**Phosphatidylinositol species in mouse NIH-3T3 fibroblasts after 24 hours of serum withdrawal**

Mouse NIH-3T3 fibroblasts were switched to serum-free DMEM for 24 hours and compared with cells kept in serum-containing medium with DMSO vehicle. Serum withdrawal deprives fibroblasts of growth factors and lipids and is used here as one of several cytotoxic stresses. Phosphatidylinositol (PI) molecular species were measured by targeted LC-MS/MS.

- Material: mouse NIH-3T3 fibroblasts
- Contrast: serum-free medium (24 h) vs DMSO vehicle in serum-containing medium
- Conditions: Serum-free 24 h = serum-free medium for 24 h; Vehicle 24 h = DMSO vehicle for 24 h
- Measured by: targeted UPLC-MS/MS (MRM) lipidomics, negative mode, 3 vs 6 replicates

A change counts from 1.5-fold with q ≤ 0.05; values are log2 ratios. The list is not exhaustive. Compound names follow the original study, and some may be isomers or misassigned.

Of 12 compounds tested, none was higher and 4 lower in “Serum-free 24 h” than in “Vehicle 24 h”.

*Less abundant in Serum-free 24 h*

| metabolite | log2 fold change |
| --- | --- |
| PI 18:1_18:1 | -1.3 |
| PI 18:1_20:3 | -0.8 |
| PI 16:1_18:1 | -0.6 |
| PI 18:1_20:5 | -0.6 |

The species that fall, including PI 18:1_18:1 and PI 16:1_18:1, all carry oleoyl chains made by stearoyl-CoA desaturase 1, matching the proposed loss of this lipid as cells move toward death. The values are shares of total PI, not absolute amounts, so a fall in one species can partly reflect a rise in others. Serum-free cells stop proliferating, so part of the difference may reflect growth arrest and density rather than stress signalling alone.